== EEF1A1, Elongation factor 1-alpha 1, Felis catus ==

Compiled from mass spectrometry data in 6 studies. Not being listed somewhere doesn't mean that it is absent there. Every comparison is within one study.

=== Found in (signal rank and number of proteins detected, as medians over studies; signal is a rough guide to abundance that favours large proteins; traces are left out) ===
* oocytes [#85 of 3200 (1 study)]
* renal medulla [#100 of 2400 (1 study)]
* renal cortex [#120 of 2600 (1 study)]
* blood serum [#240 of 1600 (1 study)]
* brain [#390 of 1300 (1 study)]
* adipose tissue [#250 of 350 (1 study)]
* skeletal muscle [#630 of 2100 (1 study)]
* connective tissue [#870 of 1800 (1 study)]

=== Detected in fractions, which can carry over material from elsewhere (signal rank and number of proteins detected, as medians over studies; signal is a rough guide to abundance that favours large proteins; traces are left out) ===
* kidney, amyloid fibril extract [#90 of 390 (1 study)]